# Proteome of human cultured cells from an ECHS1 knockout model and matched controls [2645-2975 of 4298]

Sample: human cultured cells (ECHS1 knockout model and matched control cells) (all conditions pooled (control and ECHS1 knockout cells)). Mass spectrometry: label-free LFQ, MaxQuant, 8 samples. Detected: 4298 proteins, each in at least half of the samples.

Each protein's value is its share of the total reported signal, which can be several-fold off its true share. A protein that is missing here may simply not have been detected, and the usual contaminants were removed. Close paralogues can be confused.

| Symbol | Accession | Protein name | Abundance (ppm) | Detected in |
| --- | --- | --- | --- | --- |
| MPDZ | O75970 | Multiple PDZ domain protein | 33 | 8/8 |
| SRRM1 | Q8IYB3 | Serine/arginine repetitive matrix protein 1 | 33 | 8/8 |
| AKR7A2 | O43488 | Aflatoxin B1 aldehyde reductase member 2 | 33 | 8/8 |
| RBFOX2/RBFOX1 | O43251 | RNA binding protein fox-1 homolog 2 | 33 | 8/8 |
| AKAP1 | Q92667 | A-kinase anchor protein 1, mitochondrial | 33 | 8/8 |
| EXOSC9 | Q06265 | Exosome complex component RRP45 | 33 | 8/8 |
| CHMP2A | O43633 | Charged multivesicular body protein 2a | 33 | 8/8 |
| TRMT61B | Q9BVS5 | tRNA (adenine(58)-N(1))-methyltransferase, mitochondrial | 33 | 8/8 |
| ADRM1 | Q16186 | Proteasomal ubiquitin receptor ADRM1 | 33 | 8/8 |
| CCNY | Q8ND76 | Cyclin-Y | 33 | 7/8 |
| WDR89 | Q96FK6 | WD repeat-containing protein 89 | 33 | 8/8 |
| ORAI1 | Q96D31 | Calcium release-activated calcium channel protein 1 | 33 | 8/8 |
| MYL6B | P14649 | Myosin light chain 6B | 33 | 8/8 |
| SRM | P19623 | Spermidine synthase | 33 | 8/8 |
| SMG1 | Q96Q15 | Serine/threonine-protein kinase SMG1 | 33 | 6/8 |
| PTP4A2 | Q12974 | Protein tyrosine phosphatase type IVA 2 | 33 | 8/8 |
| PRCP | P42785 | Lysosomal Pro-X carboxypeptidase | 33 | 8/8 |
| SCFD2 | Q8WU76 | Sec1 family domain-containing protein 2 | 33 | 8/8 |
| MAPRE2 | Q15555 | Microtubule-associated protein RP/EB family member 2 | 33 | 8/8 |
| RMND1 | Q9NWS8 | Required for meiotic nuclear division protein 1 homolog | 32 | 8/8 |
| TCOF1 | Q13428 | Treacle protein | 32 | 8/8 |
| RB1 | P06400 | Retinoblastoma-associated protein | 32 | 8/8 |
| TSPAN14 | Q8NG11 | Tetraspanin-14 | 32 | 8/8 |
| AIP | O00170 | AH receptor-interacting protein | 32 | 8/8 |
| IL6ST | P40189 | Interleukin-6 receptor subunit beta | 32 | 8/8 |
| LYN | P07948 | Tyrosine-protein kinase Lyn | 32 | 8/8 |
| PPP2R2A | P63151 | Serine/threonine-protein phosphatase 2A 55 kDa regulatory subunit B alpha isoform | 32 | 8/8 |
| GTF2F1 | P35269 | General transcription factor IIF subunit 1 | 32 | 8/8 |
| PSMD6 | Q15008 | 26S proteasome non-ATPase regulatory subunit 6 | 32 | 8/8 |
| OSBPL2 | Q9H1P3 | Oxysterol-binding protein-related protein 2 | 32 | 8/8 |
| PLA2G4A | P47712 | Cytosolic phospholipase A2 | 32 | 8/8 |
| CNTNAP1 | P78357 | Contactin-associated protein 1 | 32 | 7/8 |
| CUX1 | Q13948 | Protein CASP | 32 | 8/8 |
| NOP16 | Q9Y3C1 | Nucleolar protein 16 | 32 | 8/8 |
| DDX46 | Q7L014 | Probable ATP-dependent RNA helicase DDX46 | 32 | 8/8 |
| MFN1 | Q8IWA4 | Mitofusin-1 | 32 | 8/8 |
| ZC3H14 | Q6PJT7 | Zinc finger CCCH domain-containing protein 14 | 32 | 8/8 |
| BACC1 | Q8IXM2 | BPTF-associated chromatin complex component 1 | 32 | 8/8 |
| CARD19 | Q96LW7 | Caspase recruitment domain-containing protein 19 | 32 | 8/8 |
| SDR39U1 | Q9NRG7 | Epimerase family protein SDR39U1 | 32 | 8/8 |
| KCNMA1 | Q12791 | Calcium-activated potassium channel subunit alpha-1 | 32 | 8/8 |
| SAR1B | Q9Y6B6 | Small COPII coat GTPase SAR1B | 32 | 7/8 |
| NUP37 | Q8NFH4 | Nucleoporin Nup37 | 32 | 8/8 |
| METTL15 | A6NJ78 | 12S rRNA N(4)-cytidine methyltransferase METTL15 | 32 | 8/8 |
| SEC24D | O94855 | Protein transport protein Sec24D | 32 | 8/8 |
| NAA25 | Q14CX7 | N-alpha-acetyltransferase 25, NatB auxiliary subunit | 32 | 8/8 |
| CLTA | P09496 | Clathrin light chain A | 32 | 8/8 |
| GM2A | P17900 | Ganglioside GM2 activator | 32 | 8/8 |
| SIRT3 | Q9NTG7 | NAD-dependent protein deacetylase sirtuin-3, mitochondrial | 32 | 8/8 |
| MAVS | Q7Z434 | Mitochondrial antiviral-signaling protein | 32 | 7/8 |
| PRKACA | P17612 | cAMP-dependent protein kinase catalytic subunit alpha | 32 | 8/8 |
| RAB27A | P51159 | Ras-related protein Rab-27A | 32 | 8/8 |
| CCDC127 | Q96BQ5 | Coiled-coil domain-containing protein 127 | 32 | 8/8 |
| ANXA4 | P09525 | Annexin A4 | 32 | 8/8 |
| EXOSC1 | Q9Y3B2 | Exosome complex component CSL4 | 32 | 8/8 |
| PTPRF | P10586 | Receptor-type tyrosine-protein phosphatase F | 32 | 8/8 |
| BCL2L1 | Q07817 | Bcl-2-like protein 1 | 32 | 8/8 |
| FRG1 | Q14331 | Protein FRG1 | 32 | 8/8 |
| RFC5 | P40937 | Replication factor C subunit 5 | 32 | 8/8 |
| TIMP3 | P35625 | Metalloproteinase inhibitor 3 | 32 | 8/8 |
| THOC7 | Q6I9Y2 | THO complex subunit 7 | 31 | 8/8 |
| CHD7 | Q9P2D1 | Chromodomain-helicase-DNA-binding protein 7 | 31 | 8/8 |
| CD58 | P19256 | Lymphocyte function-associated antigen 3 | 31 | 8/8 |
| NTPCR | Q9BSD7 | Cancer-related nucleoside-triphosphatase | 31 | 8/8 |
| TRABD | Q9H4I3 | TraB domain-containing protein | 31 | 8/8 |
| PPFIBP1 | Q86W92 | Liprin-beta-1 | 31 | 8/8 |
| SCAF4 | O95104 | SR-related and CTD-associated factor 4 | 31 | 8/8 |
| ATXN10 | Q9UBB4 | Ataxin-10 | 31 | 8/8 |
| PRPF4 | O43172 | U4/U6 small nuclear ribonucleoprotein Prp4 | 31 | 8/8 |
| WASF2 | Q9Y6W5 | Actin-binding protein WASF2 | 31 | 8/8 |
| SRRT | Q9BXP5 | Serrate RNA effector molecule homolog | 31 | 8/8 |
| LACTB2 | Q53H82 | Endoribonuclease LACTB2 | 31 | 8/8 |
| TP53BP1 | Q12888 | TP53-binding protein 1 | 31 | 8/8 |
| CENPB | P07199 | Major centromere autoantigen B | 31 | 8/8 |
| PPP1R18 | Q6NYC8 | Phostensin | 31 | 8/8 |
| XRCC1 | P18887 | DNA repair protein XRCC1 | 31 | 8/8 |
| CDK2 | P24941 | Cyclin-dependent kinase 2 | 31 | 8/8 |
| CCAR1 | Q8IX12 | Cell division cycle and apoptosis regulator protein 1 | 31 | 8/8 |
| DNTTIP2 | Q5QJE6 | Deoxynucleotidyltransferase terminal-interacting protein 2 | 31 | 8/8 |
| MIPEP | Q99797 | Mitochondrial intermediate peptidase | 31 | 8/8 |
| MYEF2 | Q9P2K5 | Myelin expression factor 2 | 31 | 8/8 |
| GREM1 | O60565 | Gremlin-1 | 31 | 8/8 |
| SLC44A1 | Q8WWI5 | Choline transporter-like protein 1 | 31 | 8/8 |
| NCBP2 | P52298 | Nuclear cap-binding protein subunit 2 | 31 | 8/8 |
| RANBP6 | O60518 | Ran-binding protein 6 | 31 | 8/8 |
| PRKAR1A | P10644 | cAMP-dependent protein kinase type I-alpha regulatory subunit | 31 | 8/8 |
| PARVA | Q9NVD7 | Alpha-parvin | 31 | 8/8 |
| SPAG7 | O75391 | Sperm-associated antigen 7 | 31 | 8/8 |
| KIF11 | P52732 | Kinesin-like protein KIF11 | 31 | 8/8 |
| LRRC8C | Q8TDW0 | Volume-regulated anion channel subunit LRRC8C | 31 | 8/8 |
| PIP5K1A | Q99755 | Phosphatidylinositol 4-phosphate 5-kinase type-1 alpha | 31 | 8/8 |
| ARFIP2 | P53365 | Arfaptin-2 | 31 | 8/8 |
| LSM14B | Q9BX40 | Protein LSM14 homolog B | 31 | 8/8 |
| PPWD1 | Q96BP3 | Peptidylprolyl isomerase domain and WD repeat-containing protein 1 | 31 | 8/8 |
| TMEM186 | Q96B77 | Transmembrane protein 186 | 31 | 8/8 |
| ADNP | Q9H2P0 | Activity-dependent neuroprotector homeobox protein | 31 | 8/8 |
| PALS1 | Q8N3R9 | Protein PALS1 | 31 | 8/8 |
| NUTF2 | P61970 | Nuclear transport factor 2 | 31 | 8/8 |
| YIF1A | O95070 | Protein YIF1A | 31 | 8/8 |
| TTC4 | O95801 | Tetratricopeptide repeat protein 4 | 31 | 7/8 |
| BPNT1 | O95861 | 3'(2'),5'-bisphosphate nucleotidase 1 | 31 | 8/8 |
| POLR2L | P62875 | DNA-directed RNA polymerases I, II, and III subunit RPABC5 | 31 | 8/8 |
| THYN1 | Q9P016 | Thymocyte nuclear protein 1 | 31 | 8/8 |
| NOC4L | Q9BVI4 | Nucleolar complex protein 4 homolog | 30 | 8/8 |
| FSD1 | Q9BTV5 | Fibronectin type III and SPRY domain-containing protein 1 | 30 | 8/8 |
| NUBPL | Q8TB37 | Iron-sulfur cluster transfer protein NUBPL | 30 | 8/8 |
| NSUN5 | Q96P11 | 28S rRNA (cytosine-C(5))-methyltransferase | 30 | 8/8 |
| ABCF3 | Q9NUQ8 | ATP-binding cassette sub-family F member 3 | 30 | 7/8 |
| ETV6 | P41212 | Transcription factor ETV6 | 30 | 8/8 |
| PRKCE | Q02156 | Protein kinase C epsilon type | 30 | 8/8 |
| PLPP1 | O14494 | Phospholipid phosphatase 1 | 30 | 6/8 |
| B4GALT1 | P15291 | Beta-1,4-galactosyltransferase 1 | 30 | 8/8 |
| TMEM222 | Q9H0R3 | Transmembrane protein 222 | 30 | 8/8 |
| FAM98A | Q8NCA5 | Protein FAM98A | 30 | 8/8 |
| C11orf54 | Q9H0W9 | Ester hydrolase C11orf54 | 30 | 7/8 |
| TPD52 | P55327 | Tumor protein D52 | 30 | 8/8 |
| SLC25A26 | Q70HW3 | Mitochondrial S-adenosylmethionine carrier protein | 30 | 7/8 |
| TMEM147 | Q9BVK8 | BOS complex subunit TMEM147 | 30 | 8/8 |
| STXBP2 | Q15833 | Syntaxin-binding protein 2 | 30 | 8/8 |
| GEMIN5 | Q8TEQ6 | Gem-associated protein 5 | 30 | 8/8 |
| TP53I11 | O14683 | Tumor protein p53-inducible protein 11 | 30 | 8/8 |
| FAM120A | Q9NZB2 | Constitutive coactivator of PPAR-gamma-like protein 1 | 30 | 8/8 |
| SUN2 | Q9UH99 | SUN domain-containing protein 2 | 30 | 8/8 |
| JAM2 | P57087 | Junctional adhesion molecule B | 30 | 8/8 |
| HMG20A | Q9NP66 | High mobility group protein 20A | 30 | 8/8 |
| TFAP2D | Q7Z6R9 | Transcription factor AP-2-delta | 30 | 8/8 |
| MRM2 | Q9UI43 | rRNA methyltransferase 2, mitochondrial | 30 | 8/8 |
| ETFDH | Q16134 | Electron transfer flavoprotein-ubiquinone oxidoreductase, mitochondrial | 30 | 8/8 |
| CAPN5 | O15484 | Calpain-5 | 30 | 8/8 |
| JPH1 | Q9HDC5 | Junctophilin-1 | 30 | 8/8 |
| PTGS2 | P35354 | Prostaglandin G/H synthase 2 | 30 | 6/8 |
| SMC5 | Q8IY18 | Structural maintenance of chromosomes protein 5 | 30 | 8/8 |
| PTPRK | Q15262 | Receptor-type tyrosine-protein phosphatase kappa | 30 | 8/8 |
| EIF4A2 | Q14240 | Eukaryotic initiation factor 4A-II | 30 | 8/8 |
| MAP1LC3B/MAP1LC3B2/MAP1LC3A | Q9GZQ8 | Microtubule-associated protein 1 light chain 3 beta | 30 | 8/8 |
| MTARC2 | Q969Z3 | Mitochondrial amidoxime reducing component 2 | 30 | 8/8 |
| TFB1M | Q8WVM0 | Dimethyladenosine transferase 1, mitochondrial | 30 | 8/8 |
| LANCL1 | O43813 | Glutathione S-transferase LANCL1 | 30 | 8/8 |
| PSEN1 | P49768 | Presenilin-1 | 30 | 8/8 |
| ORC3 | Q9UBD5 | Origin recognition complex subunit 3 | 30 | 8/8 |
| MVP | Q14764 | Major vault protein | 30 | 8/8 |
| TMUB2 | Q71RG4 | Transmembrane and ubiquitin-like domain-containing protein 2 | 30 | 8/8 |
| RBBP5 | Q15291 | Retinoblastoma-binding protein 5 | 30 | 8/8 |
| ALDH1A3 | P47895 | Retinaldehyde dehydrogenase 3 | 30 | 6/8 |
| HDGFL3 | Q9Y3E1 | Hepatoma-derived growth factor-related protein 3 | 30 | 8/8 |
| TAP2 | Q03519 | Antigen peptide transporter 2 | 29 | 8/8 |
| UBTD1 | Q9HAC8 | Ubiquitin domain-containing protein 1 | 29 | 8/8 |
| IGF1R | P08069 | Insulin-like growth factor 1 receptor | 29 | 8/8 |
| WFS1 | O76024 | Wolframin | 29 | 8/8 |
| EPN2 | O95208 | Epsin-2 | 29 | 8/8 |
| SRPK1 | Q96SB4 | SRSF protein kinase 1 | 29 | 8/8 |
| PIP4P2 | Q8N4L2 | Type 2 phosphatidylinositol 4,5-bisphosphate 4-phosphatase | 29 | 8/8 |
| CMPK1 | P30085 | UMP-CMP kinase | 29 | 8/8 |
| ATP13A1 | Q9HD20 | Endoplasmic reticulum transmembrane helix translocase | 29 | 8/8 |
| GCLM | P48507 | Glutamate--cysteine ligase regulatory subunit | 29 | 8/8 |
| MRC2 | Q9UBG0 | C-type mannose receptor 2 | 29 | 8/8 |
| DNAJC17 | Q9NVM6 | DnaJ homolog subfamily C member 17 | 29 | 8/8 |
| HSPBP1 | Q9NZL4 | Hsp70-binding protein 1 | 29 | 8/8 |
| SMTN | P53814 | Smoothelin | 29 | 8/8 |
| TMEM160 | Q9NX00 | Transmembrane protein 160 | 29 | 8/8 |
| AP3D1 | O14617 | AP-3 complex subunit delta-1 | 29 | 8/8 |
| SART1 | O43290 | U4/U6.U5 tri-snRNP-associated protein 1 | 29 | 8/8 |
| CCNK | O75909 | Cyclin-K | 29 | 8/8 |
| LIMA1 | Q9UHB6 | LIM domain and actin-binding protein 1 | 29 | 8/8 |
| ARMCX3 | Q9UH62 | Armadillo repeat-containing X-linked protein 3 | 29 | 8/8 |
| PTBP3 | O95758 | Polypyrimidine tract-binding protein 3 | 29 | 8/8 |
| PPAT | Q06203 | Amidophosphoribosyltransferase | 29 | 8/8 |
| PSMD7 | P51665 | 26S proteasome non-ATPase regulatory subunit 7 | 29 | 8/8 |
| NOL7 | Q9UMY1 | U3 small nucleolar RNA-associated protein NOL7 | 29 | 8/8 |
| CSNK1A1/CSNK1A1L | P48729 | Casein kinase I isoform alpha | 29 | 8/8 |
| MGLL | Q99685 | Monoglyceride lipase | 29 | 7/8 |
| URB1 | O60287 | Nucleolar pre-ribosomal-associated protein 1 | 29 | 8/8 |
| CRIP2 | P52943 | Cysteine-rich protein 2 | 29 | 7/8 |
| EXOSC4 | Q9NPD3 | Exosome complex component RRP41 | 29 | 8/8 |
| MRE11 | P49959 | Double-strand break repair protein MRE11 | 29 | 8/8 |
| LPCAT2 | Q7L5N7 | Lysophosphatidylcholine acyltransferase 2 | 29 | 8/8 |
| INTS2 | Q9H0H0 | Integrator complex subunit 2 | 29 | 8/8 |
| ESX1/RAX2/PRRX1/… | Q8N693 | Homeobox protein ESX1 | 29 | 8/8 |
| FN1 | P02751 | Fibronectin | 29 | 5/8 |
| DNAJB12 | Q9NXW2 | DnaJ homolog subfamily B member 12 | 29 | 8/8 |
| PSMD8 | P48556 | 26S proteasome non-ATPase regulatory subunit 8 | 29 | 8/8 |
| ZNF787 | Q6DD87 | Zinc finger protein 787 | 29 | 5/8 |
| TMED3 | Q9Y3Q3 | Transmembrane emp24 domain-containing protein 3 | 29 | 8/8 |
| RBM26 | Q5T8P6 | RNA-binding protein 26 | 29 | 8/8 |
| PRPF38B | Q5VTL8 | Pre-mRNA-splicing factor 38B | 29 | 8/8 |
| ERAL1 | O75616 | GTPase Era, mitochondrial | 28 | 8/8 |
| TFCP2 | Q12800 | Alpha-globin transcription factor CP2 | 28 | 8/8 |
| SCARB1 | Q8WTV0 | Scavenger receptor class B member 1 | 28 | 7/8 |
| ORC5 | O43913 | Origin recognition complex subunit 5 | 28 | 8/8 |
| DGLUCY | Q7Z3D6 | D-glutamate cyclase, mitochondrial | 28 | 7/8 |
| RPTOR | Q8N122 | Regulatory-associated protein of mTOR | 28 | 8/8 |
| VAMP5 | O95183 | Vesicle-associated membrane protein 5 | 28 | 8/8 |
| CWC27 | Q6UX04 | Spliceosome-associated protein CWC27 homolog | 28 | 8/8 |
| MYG1 | Q9HB07 | MYG1 exonuclease | 28 | 8/8 |
| SYMPK | Q92797 | Symplekin | 28 | 8/8 |
| DCTN2 | Q13561 | Dynactin subunit 2 | 28 | 8/8 |
| COX19 | Q49B96 | Cytochrome c oxidase assembly protein COX19 | 28 | 8/8 |
| GRB2 | P62993 | Growth factor receptor-bound protein 2 | 28 | 8/8 |
| APEH | P13798 | Acylamino-acid-releasing enzyme | 28 | 8/8 |
| MTERF4 | Q7Z6M4 | Transcription termination factor 4, mitochondrial | 28 | 8/8 |
| FSTL1 | Q12841 | Follistatin-related protein 1 | 28 | 8/8 |
| KIF22 | Q14807 | Kinesin-like protein KIF22 | 28 | 8/8 |
| NOLC1 | Q14978 | Nucleolar and coiled-body phosphoprotein 1 | 28 | 7/8 |
| TMX4 | Q9H1E5 | Thioredoxin-related transmembrane protein 4 | 28 | 8/8 |
| TTC1 | Q99614 | Tetratricopeptide repeat protein 1 | 28 | 8/8 |
| GLUL | P15104 | Glutamine synthetase | 28 | 8/8 |
| CUL3 | Q13618 | Cullin-3 | 28 | 8/8 |
| OXSR1 | O95747 | Serine/threonine-protein kinase OSR1 | 28 | 8/8 |
| EXOC2 | Q96KP1 | Exocyst complex component 2 | 28 | 8/8 |
| FCF1 | Q9Y324 | rRNA-processing protein FCF1 homolog | 28 | 7/8 |
| THRAP3 | Q9Y2W1 | Thyroid hormone receptor-associated protein 3 | 28 | 8/8 |
| SPATS2L | Q9NUQ6 | SPATS2-like protein | 28 | 8/8 |
| ARAP1 | Q96P48 | Arf-GAP with Rho-GAP domain, ANK repeat and PH domain-containing protein 1 | 28 | 8/8 |
| OBSCN | Q5VST9 | Obscurin | 28 | 8/8 |
| HACL1 | Q9UJ83 | 2-hydroxyacyl-CoA lyase 1 | 28 | 8/8 |
| FRYL | O94915 | Protein furry homolog-like | 28 | 8/8 |
| AP3B1 | O00203 | AP-3 complex subunit beta-1 | 28 | 8/8 |
| CCDC134 | Q9H6E4 | Coiled-coil domain-containing protein 134 | 28 | 8/8 |
| NAGS | Q8N159 | N-acetylglutamate synthase, mitochondrial | 28 | 8/8 |
| AP1S1 | P61966 | AP-1 complex subunit sigma-1A | 28 | 8/8 |
| EXOC5 | O00471 | Exocyst complex component 5 | 28 | 8/8 |
| EXOSC2 | Q13868 | Exosome complex component RRP4 | 28 | 8/8 |
| TGOLN2 | O43493 | Trans-Golgi network integral membrane protein 2 | 28 | 8/8 |
| RIC8A | Q9NPQ8 | Chaperone Ric-8A | 28 | 8/8 |
| OSBPL9 | Q96SU4 | Oxysterol-binding protein-related protein 9 | 28 | 8/8 |
| HPCAL1 | P37235 | Hippocalcin-like protein 1 | 28 | 8/8 |
| MTFR1L | Q9H019 | Mitochondrial fission regulator 1-like | 28 | 8/8 |
| TMEM259 | Q4ZIN3 | Membralin | 28 | 8/8 |
| AMFR | Q9UKV5 | E3 ubiquitin-protein ligase AMFR | 28 | 8/8 |
| GALE | Q14376 | UDP-glucose 4-epimerase | 28 | 7/8 |
| EFNB2 | P52799 | Ephrin-B2 | 28 | 7/8 |
| HINT3 | Q9NQE9 | Adenosine 5'-monophosphoramidase HINT3 | 28 | 6/8 |
| GPS1 | Q13098 | COP9 signalosome complex subunit 1 | 28 | 8/8 |
| LRRC1 | Q9BTT6 | Leucine-rich repeat-containing protein 1 | 28 | 8/8 |
| NCBP2AS2 | Q69YL0 | Protein NCBP2AS2 | 28 | 7/8 |
| GFER | P55789 | FAD-linked sulfhydryl oxidase ALR | 28 | 8/8 |
| SUGT1 | Q9Y2Z0 | Protein SGT1 homolog | 28 | 8/8 |
| RP2 | O75695 | Protein XRP2 | 28 | 8/8 |
| NRAS | P01111 | GTPase NRas | 28 | 8/8 |
| QRICH1 | Q2TAL8 | Transcriptional regulator QRICH1 | 27 | 8/8 |
| ADSS2 | P30520 | Adenylosuccinate synthetase isozyme 2 | 27 | 8/8 |
| WDR46 | O15213 | WD repeat-containing protein 46 | 27 | 8/8 |
| SGPP1 | Q9BX95 | Sphingosine-1-phosphate phosphatase 1 | 27 | 8/8 |
| KRI1 | Q8N9T8 | Protein KRI1 homolog | 27 | 8/8 |
| SNX1 | Q13596 | Sorting nexin-1 | 27 | 8/8 |
| DIS3 | Q9Y2L1 | Exosome complex exonuclease RRP44 | 27 | 8/8 |
| ACBD5 | Q5T8D3 | Acyl-CoA-binding domain-containing protein 5 | 27 | 8/8 |
| SLC26A2 | P50443 | Sulfate transporter | 27 | 8/8 |
| KIF14 | Q15058 | Kinesin-like protein KIF14 | 27 | 7/8 |
| UNC93B1 | Q9H1C4 | Protein unc-93 homolog B1 | 27 | 8/8 |
| TUSC3 | Q13454 | Dolichyl-diphosphooligosaccharide--protein glycosyltransferase subunit TUSC3 | 27 | 8/8 |
| CHD3 | Q12873 | Chromodomain-helicase-DNA-binding protein 3 | 27 | 8/8 |
| RAB3B | P20337 | Ras-related protein Rab-3B | 27 | 8/8 |
| PRPF38A | Q8NAV1 | Pre-mRNA-splicing factor 38A | 27 | 8/8 |
| IDH1 | O75874 | Isocitrate dehydrogenase [NADP] cytoplasmic | 27 | 8/8 |
| ALG6 | Q9Y672 | Dolichyl pyrophosphate Man9GlcNAc2 alpha-1,3-glucosyltransferase | 27 | 8/8 |
| COL4A1/COL4A5 | P02462 | Collagen alpha-1(IV) chain | 27 | 8/8 |
| STK39 | Q9UEW8 | STE20/SPS1-related proline-alanine-rich protein kinase | 27 | 8/8 |
| S100A6 | P06703 | Protein S100-A6 | 27 | 7/8 |
| PTPRG | P23470 | Receptor-type tyrosine-protein phosphatase gamma | 27 | 8/8 |
| POLR1C | O15160 | DNA-directed RNA polymerases I and III subunit RPAC1 | 27 | 8/8 |
| PACSIN3 | Q9UKS6 | Protein kinase C and casein kinase substrate in neurons protein 3 | 27 | 8/8 |
| ARID1A | O14497 | AT-rich interactive domain-containing protein 1A | 27 | 8/8 |
| TRIP6 | Q15654 | Thyroid receptor-interacting protein 6 | 27 | 8/8 |
| FAF1 | Q9UNN5 | FAS-associated factor 1 | 27 | 8/8 |
| GTF3C2 | Q8WUA4 | General transcription factor 3C polypeptide 2 | 27 | 8/8 |
| MAT2B | Q9NZL9 | Methionine adenosyltransferase 2 subunit beta | 27 | 8/8 |
| OSBPL3 | Q9H4L5 | Oxysterol-binding protein-related protein 3 | 27 | 8/8 |
| ZNF22 | P17026 | Zinc finger protein 22 | 27 | 8/8 |
| COQ8A | Q8NI60 | Atypical kinase COQ8A, mitochondrial | 27 | 8/8 |
| GBA1 | P04062 | Lysosomal acid glucosylceramidase | 27 | 8/8 |
| C1GALT1 | Q9NS00 | Glycoprotein-N-acetylgalactosamine 3-beta-galactosyltransferase 1 | 27 | 8/8 |
| UBLCP1 | Q8WVY7 | Ubiquitin-like domain-containing CTD phosphatase 1 | 27 | 8/8 |
| PKP4 | Q99569 | Plakophilin-4 | 27 | 8/8 |
| CD2AP | Q9Y5K6 | CD2-associated protein | 27 | 8/8 |
| PNO1 | Q9NRX1 | RNA-binding protein PNO1 | 27 | 8/8 |
| BTAF1 | O14981 | TATA-binding protein-associated factor 172 | 27 | 8/8 |
| ARFGAP3 | Q9NP61 | ADP-ribosylation factor GTPase-activating protein 3 | 27 | 8/8 |
| RBMXL1 | Q96E39 | RNA binding motif protein, X-linked-like-1 | 27 | 6/8 |
| CNRIP1 | Q96F85 | CB1 cannabinoid receptor-interacting protein 1 | 27 | 8/8 |
| PTCD1 | O75127 | Pentatricopeptide repeat-containing protein 1, mitochondrial | 27 | 8/8 |
| MSH3 | P20585 | DNA mismatch repair protein Msh3 | 27 | 8/8 |
| CDC42EP1 | Q00587 | Cdc42 effector protein 1 | 27 | 8/8 |
| SPRYD7 | Q5W111 | SPRY domain-containing protein 7 | 27 | 8/8 |
| GNPAT | O15228 | Dihydroxyacetone phosphate acyltransferase | 27 | 8/8 |
| TERF2IP | Q9NYB0 | Telomeric repeat-binding factor 2-interacting protein 1 | 27 | 8/8 |
| ANAPC7 | Q9UJX3 | Anaphase-promoting complex subunit 7 | 27 | 8/8 |
| POLR1A | O95602 | DNA-directed RNA polymerase I subunit RPA1 | 27 | 8/8 |
| IMP3 | Q9NV31 | U3 small nucleolar ribonucleoprotein protein IMP3 | 27 | 8/8 |
| PPIL3 | Q9H2H8 | Peptidyl-prolyl cis-trans isomerase-like 3 | 27 | 8/8 |
| COPS4 | Q9BT78 | COP9 signalosome complex subunit 4 | 27 | 8/8 |
| STK24 | Q9Y6E0 | Serine/threonine-protein kinase 24 | 26 | 8/8 |
| KCTD12 | Q96CX2 | BTB/POZ domain-containing protein KCTD12 | 26 | 8/8 |
| RIMOC1 | A6NDU8 | RAB7A-interacting MON1-CCZ1 complex subunit 1 | 26 | 8/8 |
| BMI1/PCGF2 | P35226 | Polycomb complex protein BMI-1 | 26 | 8/8 |
| RIPK1 | Q13546 | Receptor-interacting serine/threonine-protein kinase 1 | 26 | 8/8 |
| TMEM237 | Q96Q45 | Transmembrane protein 237 | 26 | 8/8 |
| SPTBN2 | O15020 | Spectrin beta chain, non-erythrocytic 2 | 26 | 8/8 |
| HPF1 | Q9NWY4 | Histone PARylation factor 1 | 26 | 7/8 |
| PFKL | P17858 | ATP-dependent 6-phosphofructokinase, liver type | 26 | 8/8 |
| CMBL | Q96DG6 | Carboxymethylenebutenolidase homolog | 26 | 8/8 |
| OGDHL | Q9ULD0 | 2-oxoglutarate dehydrogenase-like, mitochondrial | 26 | 8/8 |
| CUL4B | Q13620 | Cullin-4B | 26 | 8/8 |
| ALG9 | Q9H6U8 | Alpha-1,2-mannosyltransferase ALG9 | 26 | 8/8 |
| ARSB | P15848 | Arylsulfatase B | 26 | 7/8 |
| NOL9 | Q5SY16 | Polynucleotide 5'-hydroxyl-kinase NOL9 | 26 | 8/8 |
| SLC43A3 | Q8NBI5 | Equilibrative nucleobase transporter 1 | 26 | 8/8 |
| GSN | P06396 | Gelsolin | 26 | 8/8 |
| CLIC6 | Q96NY7 | Chloride intracellular channel protein 6 | 26 | 8/8 |
| COPS5 | Q92905 | COP9 signalosome complex subunit 5 | 26 | 8/8 |
| MPG | P29372 | DNA-3-methyladenine glycosylase | 26 | 8/8 |
| COPS6 | Q7L5N1 | COP9 signalosome complex subunit 6 | 26 | 8/8 |
| ELOA | Q14241 | Elongin-A | 26 | 7/8 |
| WBP2 | Q969T9 | WW domain-binding protein 2 | 26 | 8/8 |
| PRPSAP2 | O60256 | Phosphoribosyl pyrophosphate synthase-associated protein 2 | 26 | 8/8 |
| CARS2 | Q9HA77 | Probable cysteine--tRNA ligase, mitochondrial | 26 | 8/8 |
| TMEM101 | Q96IK0 | Transmembrane protein 101 | 26 | 7/8 |
| JUND | P17535 | Transcription factor JunD | 26 | 7/8 |
| CRABP1 | P29762 | Cellular retinoic acid-binding protein 1 | 26 | 8/8 |
| RGS19 | P49795 | Regulator of G-protein signaling 19 | 26 | 6/8 |
| TOLLIP | Q9H0E2 | Toll-interacting protein | 26 | 8/8 |
| FAM50A | Q14320 | Protein FAM50A | 26 | 8/8 |
| GOSR2 | O14653 | Golgi SNAP receptor complex member 2 | 26 | 8/8 |
| DDR2 | Q16832 | Discoidin domain-containing receptor 2 | 26 | 8/8 |
| LNPK | Q9C0E8 | Endoplasmic reticulum junction formation protein lunapark | 26 | 8/8 |
| COLEC12 | Q5KU26 | Collectin-12 | 26 | 8/8 |
| GALNT1 | Q10472 | Polypeptide N-acetylgalactosaminyltransferase 1 | 26 | 8/8 |
| NSMCE1 | Q8WV22 | Non-structural maintenance of chromosomes element 1 homolog | 26 | 8/8 |
| SNRNP27 | Q8WVK2 | U4/U6.U5 small nuclear ribonucleoprotein 27 kDa protein | 26 | 7/8 |
| NPM3 | O75607 | Nucleoplasmin-3 | 26 | 7/8 |
| FIP1L1 | Q6UN15 | Pre-mRNA 3'-end-processing factor FIP1 | 26 | 8/8 |